Homo sapiens CDH8 Cadherin-8

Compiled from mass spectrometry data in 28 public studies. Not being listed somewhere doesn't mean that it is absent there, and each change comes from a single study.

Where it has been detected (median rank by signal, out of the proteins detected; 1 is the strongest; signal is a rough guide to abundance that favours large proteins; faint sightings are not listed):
cerebrospinal fluid: rank 540 of 1000 (14 studies, middle half 450 to 730)
amniotic fluid: rank 1100 of 1700 (2 studies, 1000 to 1100)
urine: rank 1500 of 2400 (2 studies, 1400 to 1700)
prefrontal cortex: rank 3000 of 8500 (1 study)
premotor cortex: rank 2600 of 3700 (1 study)
cerebral cortex: rank 3400 of 6200 (2 studies)
SCaBER cells: rank 3300 of 5400 (1 study)
hippocampal graft (Homo sapiens with Mus musculus): rank 4100 of 7600 (1 study)
iPSC-derived neurons: rank 3800 of 6600 (1 study)

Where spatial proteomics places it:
plasma membrane: iNeurons

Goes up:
myelomeningocele vs healthy fetuses, in amniotic fluid supernatant from human fetal pregnancies: 1.5x (n=18)

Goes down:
subarachnoid hemorrhage vs control, in cerebrospinal fluid from human patients: 1.5x (n=4)

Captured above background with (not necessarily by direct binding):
nanoparticle set B enrichment vs no nanoparticles, in human cerebrospinal fluid peptides in the flow-through of mixed-mode anion exchange glycopeptide enrichment: 4.4x (n=2)